**Large ribosomal subunit protein mL53 (Mrpl53), Mus musculus**

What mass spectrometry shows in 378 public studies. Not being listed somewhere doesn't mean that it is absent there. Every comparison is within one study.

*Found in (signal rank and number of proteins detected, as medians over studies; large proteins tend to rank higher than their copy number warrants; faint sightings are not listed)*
- small intestine [rank 850 of 6900 (1 study)]
- Neuro-2a cells [rank 1200 of 6900 (3 studies, 800 to 2000)]
- C2C12 myotubes [rank 960 of 3600 (3 studies, 810 to 1400)]
- cardiomyocytes [rank 1300 of 5800 (2 studies, 900 to 1700)]
- pancreatic cancer cells [rank 1500 of 7100 (1 study)]
- hepatoma cells [rank 1700 of 8600 (1 study)]
- immortalized macrophages [rank 850 of 1900 (1 study)]
- intestinal crypts [rank 1300 of 4100 (1 study)]
- intestinal epithelial cells [rank 1700 of 7300 (1 study)]
- brown adipose tissue [rank 1500 of 4700 (7 studies, 1300 to 3200)]
- skeletal muscle fibers [rank 960 of 1800 (1 study)]
- left atrium [rank 1600 of 5300 (2 studies, 1000 to 2300)]
- mIMCD-3 cells [rank 1600 of 5100 (2 studies, 1300 to 1900)]
- spinal cord stem cell cultures [rank 2000 of 7700 (1 study)]
- right ventricle [rank 1600 of 4900 (3 studies, 1100 to 1700)]
- left ventricle [rank 1600 of 4900 (4 studies, 1100 to 2000)]
- primary hepatocytes [rank 1700 of 4900 (2 studies, 1400 to 2000)]
- kidney tubules [rank 1900 of 6100 (2 studies, 1800 to 2100)]
- small cell lung cancer cells [rank 1900 of 5700 (1 study)]
- CGR8 cells [rank 2000 of 6000 (1 study)]
- right atrium [rank 1900 of 5500 (2 studies, 1200 to 2600)]
- primary myoblasts [rank 1800 of 5000 (2 studies, 1600 to 2100)]
- hepatocytes [rank 1900 of 5300 (4 studies, 1600 to 3900)]
- heart [rank 1700 of 4200 (24 studies, middle half 1400 to 2200)]
- E0771 cells [rank 2000 of 6000 (1 study)]
- liver-recruited macrophages [rank 1800 of 4600 (1 study)]
- heart infarct border zone [rank 1400 of 2900 (1 study)]
- glomerulus [rank 2100 of 6300 (3 studies, 2000 to 2800)]
- skeletal muscle [rank 1700 of 3800 (5 studies, 1400 to 2200)]
- Hepa 1-6 cells [rank 2400 of 7800 (1 study)]
- pancreatic epithelial cells [rank 2000 of 5400 (1 study)]
- muscle-tendon junction [rank 1600 of 3400 (1 study)]
- cultured hippocampal neurons [rank 1900 of 4400 (1 study)]
- Y1 cells [rank 1600 of 3400 (1 study)]
- soleus muscle [rank 2000 of 4900 (4 studies, 1200 to 2600)]
- MIN6 cells [rank 2200 of 5600 (2 studies, 1800 to 2500)]
- jejunum [rank 2400 of 6700 (2 studies, 2300 to 2400)]
- diaphragm [rank 2300 of 6100 (1 study)]
- colon [rank 2600 of 7500 (5 studies, 2500 to 4000)]
- neuroblastoma tumor [rank 2700 of 8200 (2 studies, 2400 to 3100)]
- NSC-34 cells [rank 2400 of 6300 (1 study)]
- LLC cells [rank 2200 of 5500 (1 study)]
- heart left ventricle [rank 2100 of 4600 (2 studies, 1400 to 2700)]
- activated splenocytes [rank 2200 of 5000 (1 study)]
- colon epithelium (Mus musculus with Citrobacter rodentium) [rank 2500 of 6300 (1 study)]
- B16-F10 cells [rank 2700 of 7400 (1 study)]
- large intestine [rank 2700 of 7300 (1 study)]
- gastric epithelial cells [rank 2100 of 4400 (1 study)]
- kidney medullary cells [rank 2100 of 4200 (1 study)]
- mixed forebrain culture [rank 1800 of 3300 (1 study)]
- pancreatic cancer organoids [rank 2300 of 5100 (1 study)]
- IMG microglial cells [rank 2800 of 7700 (2 studies, 2600 to 3100)]
- thymus [rank 2900 of 7800 (3 studies, 2100 to 4600)]
- splenic red pulp macrophages [rank 2600 of 6400 (1 study)]
- colon epithelial cells [rank 2500 of 5800 (4 studies, 1900 to 2900)]
- gastrocnemius muscle [rank 2200 of 4300 (2 studies, 1900 to 2400)]
- hippocampal neurons [rank 2800 of 7300 (2 studies, 1900 to 3700)]
- intestine [rank 2900 of 7600 (3 studies, 2000 to 3200)]
- B16 cells [rank 2500 of 5600 (1 study)]
- GT1-7 cells [rank 2000 of 3700 (1 study)]
- cerebral cortex [rank 2800 of 6900 (6 studies, 2400 to 5500)]
- cancer-associated fibroblasts [rank 2500 of 5500 (1 study)]
- small intestine epithelium [rank 2200 of 4200 (2 studies, 1800 to 2600)]
- proximal colon [rank 2600 of 5900 (1 study)]
- intestinal organoids [rank 2500 of 5300 (2 studies, 2200 to 2700)]
- liver [rank 2500 of 5300 (61 studies, middle half 2000 to 3000)]
- AML12 cells [rank 2200 of 4100 (3 studies, 2100 to 2200)]
- N9 microglia [rank 2800 of 6300 (1 study)]
- Ba/F3 cells [rank 2500 of 5300 (2 studies, 2100 to 3000)]
- distal colon [rank 2700 of 6000 (1 study)]
- Purkinje cells [rank 1800 of 2600 (1 study)]
- CD8+ T cells [rank 2900 of 6900 (10 studies, middle half 2300 to 4000)]
- osteoclasts [rank 2100 of 3400 (1 study)]
- J774A.1 cells [rank 2800 of 5900 (1 study)]
- quadriceps muscle [rank 2400 of 4200 (2 studies, 1900 to 2800)]
- peritoneal mast cells [rank 2500 of 4700 (1 study)]
- embryo [rank 2800 of 5700 (1 study)]
- hematopoietic progenitor cells [rank 3000 of 6600 (1 study)]
- lymph node T cells [rank 3100 of 7000 (1 study)]
- immortalized bone marrow-derived macrophages [rank 2700 of 5100 (3 studies, 1700 to 3100)]
- kidney [rank 2900 of 5800 (18 studies, middle half 2300 to 3000)]
- CD4+ T cells [rank 3200 of 7100 (6 studies, 1800 to 4100)]
- MH22a cells [rank 3100 of 6300 (1 study)]
- ovary [rank 3400 of 7900 (1 study)]
- RAW264.7 cells [rank 2800 of 5300 (3 studies, 2100 to 3100)]
- iKras PDAC cells [rank 2800 of 5100 (1 study)]
- stomach [rank 3400 of 7700 (3 studies, 1900 to 3500)]
- adipose tissue [rank 3200 of 6500 (1 study)]
- cortical neurons [rank 3000 of 6000 (5 studies, 2700 to 4600)]
- neural stem cells [rank 3200 of 6500 (2 studies, 2300 to 4000)]
- NCU10K cells [rank 2400 of 3600 (1 study)]
- lung adenocarcinoma cells [rank 3000 of 5500 (1 study)]
- blood progenitor cells [rank 3600 of 8300 (1 study)]
- ileum [rank 3100 of 6100 (1 study)]
- spleen [rank 3600 of 7900 (6 studies, 2500 to 4800)]
- hippocampus [rank 3100 of 6000 (13 studies, middle half 2700 to 3500)]
- macrophages [rank 3000 of 5500 (2 studies, 2900 to 3100)]
- marginal zone B cells [rank 2800 of 4900 (1 study)]
- splenic marginal zone B cells [rank 2800 of 4900 (1 study)]
- embryonic fibroblasts [rank 3300 of 6500 (14 studies, middle half 2400 to 3900)]
- peritoneal macrophages [rank 3500 of 6800 (1 study)]
- Hoxb8 progenitor cells [rank 2900 of 4800 (1 study)]
- embryonic stem cells [rank 3000 of 5000 (19 studies, middle half 2500 to 3300)]
- bone marrow pro/pre-B cells [rank 2700 of 4200 (1 study)]
- NIH-3T3 cells [rank 3500 of 6800 (3 studies, 2800 to 4200)]
- T cells [rank 3300 of 6100 (3 studies, 2700 to 3500)]
- blastocyst [rank 2800 of 4400 (3 studies, 1800 to 3000)]
- BV-2 cells [rank 3400 of 6200 (3 studies, 2000 to 3700)]
- embryo head [rank 3700 of 7400 (1 study)]
- cytotoxic T cells [rank 3500 of 6600 (5 studies, 2400 to 4300)]
- LM3 cells [rank 3300 of 5800 (1 study)]
- head [rank 3300 of 5800 (1 study)]
- microglia [rank 3900 of 8000 (2 studies, 3600 to 4200)]
- cortex [rank 3600 of 6700 (1 study)]
- bEnd.3 cells [rank 3200 of 5300 (2 studies, 3000 to 3400)]
- spinal cord neural stem cells [rank 3200 of 5400 (1 study)]
- gonadal adipose tissue [rank 3600 of 6400 (1 study)]
- spermatogonia [rank 3500 of 5900 (2 studies, 2700 to 4200)]
- MutuDC cells [rank 3600 of 6400 (1 study)]
- glomeruli [rank 4500 of 9700 (1 study)]
- gonadal white adipocytes [rank 4000 of 7600 (1 study)]
- hypothalamus [rank 3700 of 6700 (4 studies, 2800 to 4600)]
- B cells [rank 3800 of 7000 (2 studies, 3200 to 4500)]
- subcutaneous adipose tissue [rank 4300 of 8700 (1 study)]
- gastruloids [rank 3300 of 5000 (1 study)]
- prefrontal cortex [rank 3500 of 5700 (2 studies, 2900 to 4100)]
- cerebellum [rank 3600 of 6000 (3 studies, 2700 to 3600)]
- calvarial osteoblasts [rank 3200 of 4800 (1 study)]
- pancreas [rank 4200 of 7900 (1 study)]
- astrocytes [rank 3900 of 6800 (2 studies, 3300 to 4400)]
- bone marrow-derived macrophages [rank 3700 of 6400 (4 studies, 2100 to 4900)]
- visceral adipose tissue [rank 4400 of 8700 (1 study)]
- activated B cells [rank 4200 of 7800 (2 studies, 3900 to 4500)]
- lung fibroblasts [rank 4000 of 7100 (1 study)]
- pelvis [rank 3700 of 6100 (1 study)]
- fibroblasts [rank 3800 of 6400 (2 studies, 3100 to 4400)]
- brain [rank 3900 of 6700 (18 studies, middle half 3100 to 4300)]
- C2C12 cells [rank 3700 of 6100 (2 studies, 3100 to 4300)]
- forearm bone [rank 3800 of 6400 (1 study)]
- subcutaneous white adipose tissue [rank 3800 of 6100 (3 studies, 3600 to 4400)]
- MEF cells [rank 3500 of 5100 (1 study)]
- spleen B cells [rank 3500 of 5300 (1 study)]
- mammary xenograft tumor (Homo sapiens with Mus musculus) [rank 4400 of 8100 (1 study)]
- cultured microglia [rank 4100 of 7000 (1 study)]
- anterior presomitic mesoderm [rank 4300 of 7500 (1 study)]
- embryonic cerebral cortex [rank 3900 of 6200 (2 studies, 3600 to 4100)]
- cardiac outflow tract [rank 3900 of 6200 (1 study)]
- testis [rank 4400 of 7800 (2 studies, 3400 to 5500)]
- femur [rank 4000 of 6200 (1 study)]
- striatum [rank 4800 of 8800 (1 study)]
- posterior presomitic mesoderm [rank 4500 of 7400 (1 study)]
- retina [rank 4100 of 6100 (3 studies, 2300 to 4600)]
- somites [rank 4500 of 7500 (1 study)]
- muscle stem cells [rank 4400 of 6900 (1 study)]
- cortical astrocytes [rank 4300 of 6500 (1 study)]
- round spermatids [rank 4600 of 7000 (1 study)]
- bone marrow [rank 4800 of 7600 (2 studies, 4300 to 5300)]
- dorsal root ganglion [rank 4900 of 7900 (3 studies, 3100 to 5100)]
- thalamus [rank 5200 of 8800 (1 study)]
- Th2 cells [rank 4700 of 7100 (1 study)]
- lung [rank 5100 of 8200 (4 studies, 2600 to 6100)]
- spermatocytes [rank 4700 of 7000 (1 study)]
- ML-1 cells [rank 4700 of 7000 (1 study)]
- forebrain [rank 5100 of 7600 (1 study)]
- primary neurons [rank 6300 of 9200 (1 study)]

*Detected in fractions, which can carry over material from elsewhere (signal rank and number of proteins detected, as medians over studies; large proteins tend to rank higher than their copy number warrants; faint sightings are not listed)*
- heart, mitochondria [rank 550 of 2100 (2 studies, 330 to 770)]
- mesothelial cells, membranes [rank 950 of 6000 (1 study)]
- hepatic stellate cells, membranes [rank 870 of 3900 (1 study)]
- brown adipocytes, mitochondria [rank 810 of 3200 (1 study)]
- brown adipose tissue, mitochondria [rank 770 of 2900 (2 studies, 320 to 1200)]
- kidney, nuclear extract [rank 1500 of 7200 (1 study)]
- small intestinal epithelial cells, membranes [rank 1400 of 6400 (1 study)]

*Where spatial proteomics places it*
- mitochondrion [liver, E14TG2a cells]

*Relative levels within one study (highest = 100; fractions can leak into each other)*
- left ventricle 100, right ventricle 84, left atrium 40, right atrium 34
- kidney 100, thymus 52, lung 40, spleen 32
- BV-2 cells 100, cultured microglia 26, microglia 5
- kidney 100, liver 90, brain 52
- heart 100, large intestine 70, kidney 66, liver 56, down to lung 25
- fractions of 4T1 cells: blebbisomes 100, motile vesicles 94, 2800 g pellet 12, large extracellular vesicles 5

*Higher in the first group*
- LPS + IL-4 stimulation vs naive — primary B cells from mouse lymph nodes, activated in culture — 1.8x (n=3)
- LPS and IL-4 (24 h) vs naive — CD19+ B cells sorted from lymph nodes of adult C57BL/6 mice — 1.6x (n=3)
- anti-CD40 + IL-4 (40 h) vs naive — B cells purified from lymph nodes of adult C57BL/6 mice — 1.7x (n=3)
- anti-IgM (40 h) vs naive — B cells purified from lymph nodes of adult C57BL/6 mice — 2.5x (n=3)
- anti-IgM + anti-CD40 (40 h) vs naive — B cells purified from lymph nodes of adult C57BL/6 mice — 2.8x (n=3)
- anti-IgM + anti-CD40 + IL-4 (40 h) vs naive — B cells purified from lymph nodes of adult C57BL/6 mice — 2.4x (n=3)
- anti-IgM + IL-4 (40 h) vs naive — B cells purified from lymph nodes of adult C57BL/6 mice — 1.8x (n=3)
- voluntary wheel running vs sedentary, male mice at ZT4 — biceps femoris muscle of young mice — 1.8x (n=3)
- voluntary wheel running vs sedentary, female mice at ZT4 — biceps femoris muscle of young mice — 1.6x (n=3)
- blastocyst vs full-grown oocyte — blastocysts from C57BL/6J female x PWK/PhJ male mice, cultured in vitro from 8-cell embryos vs full-grown oocytes of C57BL/6J female mice — quantified only in Blastocyst (n=2)
- CD3/CD28 activation for 48 h vs non-stimulated, empty vector — primary CD4+ T cells from mice transduced with an empty vector — 1.5x (n=4)
- DSS colitis day 80 vs healthy — decellularized extracellular matrix of colon from mice — 3.8x (n=5)
- CYLD-deficient vs wild-type, day 3 of reprogramming — mouse embryonic fibroblasts and early iPSC colonies during reprogramming with Yamanaka factors — 1.7x (n=3)
- CYLD-deficient vs wild-type, day 4 of reprogramming — mouse embryonic fibroblasts and early iPSC colonies during reprogramming with Yamanaka factors — 1.7x (n=3)
- Lonp1 siRNA knockdown vs non-targeting siRNA, both in Clpp knockout cells — immortalized mouse embryonic fibroblasts — quantified only in CLPP KO + LONP1 KD (n=3)
- epiblast-like stem cells (72 h) vs 2iL ground state — mouse E14Tg2a embryonic stem cells — 1.5x (n=3)
- 2iL to serum/LIF for 3 days vs 2iL — mouse E14Tg2a embryonic stem cells — 1.5x (n=3)
- COX10 knockout vs wild type — gastrocnemius muscle of adult male mice — 3.9x (n=3)
- cardiac-specific Cox10 knockout vs wild type — heart of young mice — 1.3x (n=5)
- Lrpprc knockout vs control at 7 weeks of age — Percoll-purified mitochondria from hearts of mice — 1.5x (n=4)
- 4 weeks vs 1 week of age — kidney of C57BL/6J mice — 1.5x (n=10)
- DEN-induced tumor vs saline-treated liver — mitochondria isolated from liver of adult C3H/HeJ mice — 1.6x (n=8)
- liver-specific Lonp1 knockout vs wild type — liver of mice — 1.9x (n=3)
- IL-4 and IL-33 vs untreated — cultured primary mouse mast cells — 1.5x (n=4)
- 24 h 2D culture of primary hepatocytes vs whole liver — primary hepatocytes isolated from liver of adult male C57BL/6NTac mice and 2D-cultured vs liver of adult male C57BL/6NTac mice — 1.7x (n=8)
- cold (5 °C) vs thermoneutral (30 °C), 3 weeks — subcutaneous white adipose tissue of male C57BL/6J mice — 2.9x (n=5)

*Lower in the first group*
- Myc knockout vs control — splenic follicular B cells from mice, sorted and activated in culture with anti-IgM and IL-4 for 24 h — 2x (n=3)
- germline Ucp1 knockout vs wild type — brown adipose tissue of adult mice — 1.3x (n=8)
- high-fat diet vs normal chow diet — interscapular brown adipose tissue of mice — 1.5x (n=4)
- Usp30 knockout vs wild type, IL-2 maintained — in vitro activated cytotoxic T lymphocytes from mouse, maintained in IL-2 — 2.8x (n=4)
- Usp30 knockout vs wild type, both restimulated with anti-CD3 for 4.5 h — in vitro activated cytotoxic T lymphocytes from mouse, maintained in IL-2 — 2.9x (n=4)
- Usp30 knockout vs wild type, both restimulated with anti-CD3 for 4.5 h plus cycloheximide — in vitro activated cytotoxic T lymphocytes from mouse, maintained in IL-2 — 3.9x (n=4)
- Clpp knockout vs control, both with non-targeting siRNA — immortalized mouse embryonic fibroblasts — quantified only in control (n=3)
- Lonp1 siRNA knockdown (48 h) vs non-targeting siRNA — immortalized mouse embryonic fibroblasts — quantified only in control (n=3)
- heterozygous Chchd10 mutant knock-in vs wild type — heart tissue of mice — 1.3x (n=4)
- Polrmt knockout vs control — Percoll-purified mitochondria from hearts of mice — 3.8x (n=9)
- Tfam knockout vs control — Percoll-purified mitochondria from hearts of mice — 3.1x (n=2)
- Twnk knockout vs control — Percoll-purified mitochondria from hearts of mice — 2.4x (n=3)
- Mycobacterium tuberculosis infection (MOI 5, 24 h) vs uninfected — J774.2 mouse macrophage cells — 14x (n=3)
- IMT vs vehicle, both on a chow diet — liver tissue of adult male C57BL/6N mice on a chow diet — 3.5x (n=3)
- IMT vs vehicle, both on a high-fat diet — liver tissue of adult male C57BL/6N mice on a high-fat diet — 2.6x (n=3)
- IMT vs vehicle, both on a chow diet — ultrapure mitochondria isolated from liver of adult male C57BL/6N mice on a chow diet — 3.8x (n=3)
- IMT vs vehicle, both on a high-fat diet — ultrapure mitochondria isolated from liver of adult male C57BL/6N mice on a high-fat diet — 3.3x (n=3)
- postnatal day 5 vs day 2 — oocytes isolated from mouse ovaries — 1.5x (n=6)
- postnatal day 15 vs day 10 — oocytes isolated from mouse ovaries — 2.7x (n=6)
- Pkp2 conditional knockout vs control — right ventricle of mice — 1.4x (n=5)

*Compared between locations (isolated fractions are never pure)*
- MoVes vs large EVs — extracellular vesicles from mouse 4T1 breast cancer cells — 15x higher (n=3)
- dorsal spinal cord vs dorsal root ganglia — Mus musculus — 1.7x higher (n=6)
- kidney vs brain — Mus musculus — 1.9x higher (n=2)
- kidney vs liver, ZT4 — Mus musculus nuclear extract — 1.7x higher (n=3)
- left atrium vs left ventricle — heart tissue of mice — 2.3x lower (n=3)
- Lgr5-high cells vs Lgr5-low cells — Mus musculus — 1.6x lower (n=12)
- liver vs brain — Mus musculus — 1.7x higher (n=2)
- lung vs kidney — Mus musculus — 2.8x lower (n=3)
- lung vs liver, ZT10 — Mus musculus nuclear extract — 2.4x lower (n=3)
- right atrium vs right ventricle — heart tissue of mice — 2.5x lower (n=3)
- epithelial cell-enriched fraction vs whole jejunum tissue — Mus musculus — 1.6x higher (n=9)
- tendon vs central muscle — soleus muscle of mice, dissected into parts — 4.6x lower (n=4)
- tendon vs muscle-tendon junction — soleus muscle of mice, dissected into parts — 5.1x lower (n=4)